Protein content of untreated human U937 monocytic cells (1 to 305 of 4890)

U937 is a human histiocytic lymphoma cell line with monocyte-like features, widely used as a model of myeloid cells. Here whole-cell lysates were taken from cultures left untreated for 3 hours, as the baseline for cells later driven into apoptosis or necroptosis by TNF.

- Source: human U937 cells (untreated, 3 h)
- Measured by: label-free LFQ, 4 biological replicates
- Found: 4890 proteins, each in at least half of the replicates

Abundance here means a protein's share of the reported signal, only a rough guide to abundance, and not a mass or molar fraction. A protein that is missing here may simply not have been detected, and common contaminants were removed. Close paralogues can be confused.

ACTG1 (Actin, cytoplasmic 2): 2.1%; HSP90AB1 (Heat shock protein HSP 90-beta): 1.5%; PKM (Pyruvate kinase PKM): 1.2%; GAPDH (Glyceraldehyde-3-phosphate dehydrogenase): 1.1%; ENO1 (Alpha-enolase): 1.1%; EEF1A1/EEF1A1P5 (Elongation factor 1-alpha 1): 1.1%; HSPA8 (Heat shock cognate 71 kDa protein): 1%; H2BC4/H2BC12/H2BC12L (Histone H2B type 1-C/E/F/G/I): 0.97%; FLNA (Filamin-A): 0.91%; P4HB (Protein disulfide-isomerase): 0.85%; ALDOA (Fructose-bisphosphate aldolase A): 0.85%; CALR (Calreticulin): 0.82%; HNRNPA2B1 (Heterogeneous nuclear ribonucleoproteins A2/B1): 0.79%; HSPD1 (60 kDa heat shock protein, mitochondrial): 0.76%; EEF2 (Elongation factor 2): 0.75%; H4C1 (Histone H4): 0.72%; TUBB4B (Tubulin beta-4B chain): 0.71%; TUBA1B (Tubulin alpha-1B chain): 0.68%; PGK1 (Phosphoglycerate kinase 1): 0.64%; MSN (Moesin): 0.63%; LCP1 (Plastin-2): 0.61%; H2AC18/H2AC20 (Histone H2A type 2-A): 0.61%.
MYH9 (Myosin-9): 0.58%; H1-2 (Histone H1.2): 0.55%; PPIA (Peptidyl-prolyl cis-trans isomerase A): 0.54%; NCL (Nucleolin): 0.51%; GPI (Glucose-6-phosphate isomerase): 0.43%; HNRNPK (Heterogeneous nuclear ribonucleoprotein K): 0.41%; ACTN4 (Alpha-actinin-4): 0.39%; TPI1 (Triosephosphate isomerase): 0.38%; TMSB4X (Thymosin beta-4): 0.37%; PDIA3 (Protein disulfide-isomerase A3): 0.35%; HNRNPA1 (Heterogeneous nuclear ribonucleoprotein A1): 0.35%; PRDX1 (Peroxiredoxin-1): 0.35%; NPM1 (Nucleophosmin): 0.34%; HNRNPA3 (Heterogeneous nuclear ribonucleoprotein A3): 0.34%; YWHAZ (14-3-3 protein zeta/delta): 0.34%; HNRNPU (Heterogeneous nuclear ribonucleoprotein U): 0.31%; TKT (Transketolase): 0.31%; HSP90AA1 (Heat shock protein HSP 90-alpha): 0.3%; H3C15 (Histone H3.2): 0.3%; HSPA5 (Endoplasmic reticulum chaperone BiP): 0.3%; CORO1A (Coronin-1A): 0.3%; SERBP1 (SERPINE1 mRNA-binding protein 1): 0.29%.
VIM (Vimentin): 0.29%; RPS27A (Ubiquitin-ribosomal protein eS31 fusion protein): 0.28%; HNRNPM (Heterogeneous nuclear ribonucleoprotein M): 0.27%; LDHA (L-lactate dehydrogenase A chain): 0.27%; HNRNPC (Heterogeneous nuclear ribonucleoproteins C1/C2): 0.26%; PRKDC (DNA-dependent protein kinase catalytic subunit): 0.25%; UBA1 (Ubiquitin-like modifier-activating enzyme 1): 0.25%; LGALS1 (Galectin-1): 0.25%; TXN (Thioredoxin): 0.25%; CFL1 (Cofilin-1): 0.25%; GLO1 (Lactoylglutathione lyase): 0.25%; HSPA9 (Stress-70 protein, mitochondrial): 0.25%; PFN1 (Profilin-1): 0.24%; HSP90B1 (Endoplasmin): 0.23%; HMGN2 (Non-histone chromosomal protein HMG-17): 0.23%; TLN1 (Talin-1): 0.23%; VCP (Transitional endoplasmic reticulum ATPase): 0.22%; EEF1D (Elongation factor 1-delta): 0.22%; STMN1 (Stathmin): 0.22%; EIF4A1 (Eukaryotic initiation factor 4A-I): 0.22%; TPM4 (Tropomyosin alpha-4 chain): 0.22%; HMGB1/HMGB1P1 (High mobility group protein B1): 0.22%.
ANXA6 (Annexin A6): 0.22%; SLC25A5 (ADP/ATP translocase 2): 0.22%; PLEC (Plectin): 0.21%; RBBP7 (Histone-binding protein RBBP7): 0.21%; CCT2 (T-complex protein 1 subunit beta): 0.2%; HNRNPH1 (Heterogeneous nuclear ribonucleoprotein H): 0.2%; ATP5F1B (ATP synthase F(1) complex subunit beta, mitochondrial): 0.2%; CCT8 (T-complex protein 1 subunit theta): 0.2%; ANXA2/ANXA2P2 (Annexin A2): 0.2%; PTBP1 (Polypyrimidine tract-binding protein 1): 0.2%; MDH2 (Malate dehydrogenase, mitochondrial): 0.2%; CANX (Calnexin): 0.2%; LDHB (L-lactate dehydrogenase B chain): 0.2%; ATP5F1A (ATP synthase F(1) complex subunit alpha, mitochondrial): 0.19%; DUT (Deoxyuridine 5'-triphosphate nucleotidohydrolase, mitochondrial): 0.19%; CCT3 (T-complex protein 1 subunit gamma): 0.19%; RPS4X (Small ribosomal subunit protein eS4, X isoform): 0.18%; FASN (Fatty acid synthase): 0.18%; TPT1 (Translationally-controlled tumor protein): 0.18%; S100A4 (Protein S100-A4): 0.18%; CTSG (Cathepsin G): 0.18%; TCP1 (T-complex protein 1 subunit alpha): 0.18%.
IQGAP1 (Ras GTPase-activating-like protein IQGAP1): 0.18%; PCBP1 (Poly(rC)-binding protein 1): 0.18%; RPS3A (Small ribosomal subunit protein eS1): 0.17%; RPLP2 (Large ribosomal subunit protein P2): 0.17%; HSPE1 (10 kDa heat shock protein, mitochondrial): 0.17%; CSE1L (Exportin-2): 0.17%; SYNCRIP (Heterogeneous nuclear ribonucleoprotein Q): 0.17%; CLTC (Clathrin heavy chain 1): 0.17%; ANP32A (Acidic leucine-rich nuclear phosphoprotein 32 family member A): 0.17%; PARP1 (Poly [ADP-ribose] polymerase 1): 0.17%; SFPQ (Splicing factor, proline- and glutamine-rich): 0.17%; SND1 (Staphylococcal nuclease domain-containing protein 1): 0.17%; DHX9 (ATP-dependent RNA helicase A): 0.17%; CCT4 (T-complex protein 1 subunit delta): 0.16%; TUBB (Tubulin beta chain): 0.16%; EIF5A/EIF5AL1 (Eukaryotic translation initiation factor 5A-1): 0.16%; H1-5 (Histone H1.5): 0.16%; PARK7 (Parkinson disease protein 7): 0.16%; RPS3 (Small ribosomal subunit protein uS3): 0.16%; RPL4 (Large ribosomal subunit protein uL4): 0.16%; MCM6 (DNA replication licensing factor MCM6): 0.16%; RPL3 (Large ribosomal subunit protein uL3): 0.16%.
PCNA (Proliferating cell nuclear antigen): 0.16%; ARHGDIB (Rho GDP-dissociation inhibitor 2): 0.16%; NONO (Non-POU domain-containing octamer-binding protein): 0.16%; LRPPRC (Leucine-rich PPR motif-containing protein, mitochondrial): 0.16%; CLIC1 (Chloride intracellular channel protein 1): 0.16%; KPNB1 (Importin subunit beta-1): 0.16%; CAPG (Macrophage-capping protein): 0.15%; TAGLN2 (Transgelin-2): 0.15%; NME2 (Nucleoside diphosphate kinase B): 0.15%; HNRNPL (Heterogeneous nuclear ribonucleoprotein L): 0.15%; TUFM (Elongation factor Tu, mitochondrial): 0.15%; CAP1 (Adenylyl cyclase-associated protein 1): 0.15%; RPS18 (Small ribosomal subunit protein uS13): 0.15%; STIP1 (Stress-induced-phosphoprotein 1): 0.15%; LMNA (Prelamin-A/C): 0.15%; HSPB1 (Heat shock protein beta-1): 0.15%; XRCC5 (X-ray repair cross-complementing protein 5): 0.15%; ACTN1 (Alpha-actinin-1): 0.15%; HNRNPD (Heterogeneous nuclear ribonucleoprotein D0): 0.15%; RPL8 (Large ribosomal subunit protein uL2): 0.15%; FKBP5 (Peptidyl-prolyl cis-trans isomerase FKBP5): 0.15%; PDIA6 (Protein disulfide-isomerase A6): 0.15%.
IMPDH2 (Inosine-5'-monophosphate dehydrogenase 2): 0.15%; ILF3 (Interleukin enhancer-binding factor 3): 0.14%; SOD1 (Superoxide dismutase [Cu-Zn]): 0.14%; EEF1G (Elongation factor 1-gamma): 0.14%; AHNAK (Neuroblast differentiation-associated protein AHNAK): 0.14%; RPL5 (Large ribosomal subunit protein uL18): 0.14%; MCM4 (DNA replication licensing factor MCM4): 0.14%; RPL6 (Large ribosomal subunit protein eL6): 0.14%; PABPC1/PABPC3 (Polyadenylate-binding protein 1): 0.14%; RPL15 (Large ribosomal subunit protein eL15): 0.14%; CALM1 (Calmodulin): 0.14%; GSTP1 (Glutathione S-transferase P): 0.14%; CCT5 (T-complex protein 1 subunit epsilon): 0.14%; XRCC6 (X-ray repair cross-complementing protein 6): 0.14%; AK2 (Adenylate kinase 2, mitochondrial): 0.14%; PGAM1 (Phosphoglycerate mutase 1): 0.14%; PRKCSH (Glucosidase 2 subunit beta): 0.13%; RPL7 (Large ribosomal subunit protein uL30): 0.13%; PPIB (Peptidyl-prolyl cis-trans isomerase B): 0.13%; EPRS1 (Bifunctional glutamate/proline--tRNA ligase): 0.13%; KHSRP (Far upstream element-binding protein 2): 0.13%; SSB (Lupus La protein): 0.13%.
TRIM28 (Transcription intermediary factor 1-beta): 0.13%; RPS19 (Small ribosomal subunit protein eS19): 0.13%; TALDO1 (Transaldolase): 0.13%; YWHAE (14-3-3 protein epsilon): 0.13%; SERPINB1 (Leukocyte elastase inhibitor): 0.13%; DYNC1H1 (Cytoplasmic dynein 1 heavy chain 1): 0.13%; HMGB2 (High mobility group protein B2): 0.13%; RPL10A (Large ribosomal subunit protein uL1): 0.13%; RBBP4 (Histone-binding protein RBBP4): 0.13%; NUDC (Nuclear migration protein nudC): 0.13%; RPLP0/RPLP0P6 (Large ribosomal subunit protein uL10): 0.12%; MCM3 (DNA replication licensing factor MCM3): 0.12%; DDX17 (Probable ATP-dependent RNA helicase DDX17): 0.12%; FABP5 (Fatty acid-binding protein 5): 0.12%; RPL7A (Large ribosomal subunit protein eL8): 0.12%; EIF3A (Eukaryotic translation initiation factor 3 subunit A): 0.12%; OLA1 (Obg-like ATPase 1): 0.12%; DARS1 (Aspartate--tRNA ligase, cytoplasmic): 0.12%; CCT6A (T-complex protein 1 subunit zeta): 0.12%; YWHAQ (14-3-3 protein theta): 0.12%; SET/SETSIP (Protein SET): 0.12%; RPL13 (Large ribosomal subunit protein eL13): 0.12%.
MTHFD1 (C-1-tetrahydrofolate synthase, cytoplasmic): 0.12%; RPL12 (Large ribosomal subunit protein uL11): 0.12%; PA2G4 (Proliferation-associated protein 2G4): 0.12%; MATR3 (Matrin-3): 0.12%; CTSD (Cathepsin D): 0.12%; RNH1 (Ribonuclease inhibitor): 0.12%; PHGDH (D-3-phosphoglycerate dehydrogenase): 0.11%; PDIA4 (Protein disulfide-isomerase A4): 0.11%; PDCD6IP (Programmed cell death 6-interacting protein): 0.11%; GANAB (Neutral alpha-glucosidase AB): 0.11%; RPN1 (Dolichyl-diphosphooligosaccharide--protein glycosyltransferase subunit 1): 0.11%; MCM7 (DNA replication licensing factor MCM7): 0.11%; MKI67 (Proliferation marker protein Ki-67): 0.11%; IPO5 (Importin-5): 0.11%; YWHAB (14-3-3 protein beta/alpha): 0.11%; YWHAG (14-3-3 protein gamma): 0.11%; HADHA (Trifunctional enzyme subunit alpha, mitochondrial): 0.11%; CAT (Catalase): 0.11%; DDX39B (Spliceosome RNA helicase DDX39B): 0.11%; ACTC1/ACTG2/ACTA1/… (Actin, alpha cardiac muscle 1): 0.11%; MCM5 (DNA replication licensing factor MCM5): 0.11%; MDH1 (Malate dehydrogenase, cytoplasmic): 0.11%.
SPTAN1 (Spectrin alpha chain, non-erythrocytic 1): 0.11%; PLEK (Pleckstrin): 0.1%; HSPH1 (Heat shock protein 105 kDa): 0.1%; RPS9 (Small ribosomal subunit protein uS4): 0.1%; RPS16 (Small ribosomal subunit protein uS9): 0.1%; YBX1 (Y-box-binding protein 1): 0.1%; AHCY (Adenosylhomocysteinase): 0.1%; RAN (GTP-binding nuclear protein Ran): 0.1%; SNRNP200 (U5 small nuclear ribonucleoprotein 200 kDa helicase): 0.1%; S100A11 (Protein S100-A11): 0.1%; PGD (6-phosphogluconate dehydrogenase, decarboxylating): 0.1%; RPL26 (Large ribosomal subunit protein uL24): 0.1%; HSPA1B/HSPA1A (Heat shock 70 kDa protein 1B): 0.1%; EIF4G1 (Eukaryotic translation initiation factor 4 gamma 1): 0.099%; RPS6 (Small ribosomal subunit protein eS6): 0.099%; MCM2 (DNA replication licensing factor MCM2): 0.099%; RPSA (Small ribosomal subunit protein uS2): 0.099%; PRDX6 (Peroxiredoxin-6): 0.098%; RPL17 (Large ribosomal subunit protein uL22): 0.098%; YARS1 (Tyrosine--tRNA ligase, cytoplasmic): 0.097%; LMNB1 (Lamin-B1): 0.097%; NASP (Nuclear autoantigenic sperm protein): 0.096%.
FLNB (Filamin-B): 0.095%; CES1 (Liver carboxylesterase 1): 0.094%; CCT7 (T-complex protein 1 subunit eta): 0.093%; GDI2 (Rab GDP dissociation inhibitor beta): 0.093%; RPS2 (Small ribosomal subunit protein uS5): 0.091%; SRSF3 (Serine/arginine-rich splicing factor 3): 0.09%; DDX5 (Probable ATP-dependent RNA helicase DDX5): 0.09%; HNRNPF (Heterogeneous nuclear ribonucleoprotein F): 0.09%; PLIN3 (Perilipin-3): 0.09%; PPP2R1A (Serine/threonine-protein phosphatase 2A 65 kDa regulatory subunit A alpha isoform): 0.09%; DDX3X (ATP-dependent RNA helicase DDX3X): 0.09%; SF3B1 (Splicing factor 3B subunit 1): 0.089%; EIF5B (Eukaryotic translation initiation factor 5B): 0.089%; RPS14 (Small ribosomal subunit protein uS11): 0.088%; RACK1 (Small ribosomal subunit protein RACK1): 0.088%; RPS5 (Small ribosomal subunit protein uS7): 0.088%; DPYSL2 (Dihydropyrimidinase-related protein 2): 0.088%; MIF (Macrophage migration inhibitory factor): 0.088%; SPTBN1 (Spectrin beta chain, non-erythrocytic 1): 0.087%; RPL14 (Large ribosomal subunit protein eL14): 0.087%; DDX21 (Nucleolar RNA helicase 2): 0.087%; IMMT (MICOS complex subunit MIC60): 0.087%.
RCC2 (Protein RCC2): 0.086%; ITGB2 (Integrin beta-2): 0.086%; TPR (Nucleoprotein TPR): 0.086%; RBMX (RNA-binding motif protein, X chromosome): 0.086%; EIF2S3 (Eukaryotic translation initiation factor 2 subunit 3): 0.085%; HDGF (Hepatoma-derived growth factor): 0.084%; CACYBP (Calcyclin-binding protein): 0.083%; FKBP4 (Peptidyl-prolyl cis-trans isomerase FKBP4): 0.082%; RPS13 (Small ribosomal subunit protein uS15): 0.082%; IDH1 (Isocitrate dehydrogenase [NADP] cytoplasmic): 0.082%; LRPAP1 (Alpha-2-macroglobulin receptor-associated protein): 0.08%; RPS10-NUDT3 (Small ribosomal subunit protein eS10): 0.078%; RPL11 (Large ribosomal subunit protein uL5): 0.077%; TOP2B (DNA topoisomerase 2-beta): 0.077%; RPL18 (Large ribosomal subunit protein eL18): 0.077%; ACTR3 (Actin-related protein 3): 0.077%; RPL23A (Large ribosomal subunit protein uL23): 0.076%; RPS17 (Small ribosomal subunit protein eS17): 0.075%; RPS11 (Small ribosomal subunit protein uS17): 0.075%; GSTO1 (Glutathione S-transferase omega-1): 0.075%; HUWE1 (E3 ubiquitin-protein ligase HUWE1): 0.075%; NOLC1 (Nucleolar and coiled-body phosphoprotein 1): 0.073%.
VARS1 (Valine--tRNA ligase): 0.073%; EZR (Ezrin): 0.073%; VCL (Vinculin): 0.073%; RPS7 (Small ribosomal subunit protein eS7): 0.073%; CAD (Multifunctional protein CAD): 0.072%; CAPZA1 (F-actin-capping protein subunit alpha-1): 0.072%; HYOU1 (Hypoxia up-regulated protein 1): 0.072%; H3C1/H3-4 (Histone H3.1): 0.071%; APEX1 (DNA repair nuclease/redox regulator APEX1): 0.071%; RPS23 (Small ribosomal subunit protein uS12): 0.071%; RPS8 (Small ribosomal subunit protein eS8): 0.071%; HNRNPR (Heterogeneous nuclear ribonucleoprotein R): 0.071%; PEBP1 (Phosphatidylethanolamine-binding protein 1): 0.071%; GART (Trifunctional purine biosynthetic protein adenosine-3): 0.071%; TPP2 (Tripeptidyl-peptidase 2): 0.071%; RPS20 (Small ribosomal subunit protein uS10): 0.071%; RPL10 (Large ribosomal subunit protein uL16): 0.071%; ZYX (Zyxin): 0.071%; VAPA (Vesicle-associated membrane protein-associated protein A): 0.07%; RHOA (Transforming protein RhoA): 0.07%; PTMA (Prothymosin alpha): 0.07%; PHB1 (Prohibitin 1): 0.069%.
H2AZ1/H2AZ2 (Histone H2A.Z): 0.069%; GARS1 (Glycine--tRNA ligase): 0.069%; CBX3 (Chromobox protein homolog 3): 0.069%; NHERF1 (Na(+)/H(+) exchange regulatory cofactor NHE-RF1): 0.069%; THRAP3 (Thyroid hormone receptor-associated protein 3): 0.069%; CSTB (Cystatin-B): 0.068%; EEF1B2 (Elongation factor 1-beta): 0.068%; RPS12 (Small ribosomal subunit protein eS12): 0.067%; NSFL1C (NSFL1 cofactor p47): 0.067%; CAPZB (F-actin-capping protein subunit beta): 0.067%; EIF4B (Eukaryotic translation initiation factor 4B): 0.067%; HNRNPA0 (Heterogeneous nuclear ribonucleoprotein A0): 0.066%; CHD4 (Chromodomain-helicase-DNA-binding protein 4): 0.066%; IDH2 (Isocitrate dehydrogenase [NADP], mitochondrial): 0.066%; EIF3B (Eukaryotic translation initiation factor 3 subunit B): 0.065%; PHB2 (Prohibitin-2): 0.065%; TNPO1 (Transportin-1): 0.065%; HNRNPDL (Heterogeneous nuclear ribonucleoprotein D-like): 0.065%; PPA1 (Inorganic pyrophosphatase): 0.065%.

The most abundant proteins are cytoskeletal actin and tubulin, glycolytic enzymes such as PKM, GAPDH, ENO1 and ALDOA, chaperones and core histones. Leukocyte-specific proteins such as plastin-2 (LCP1) and coronin-1A are also near the top, which fits the cells' haematopoietic origin.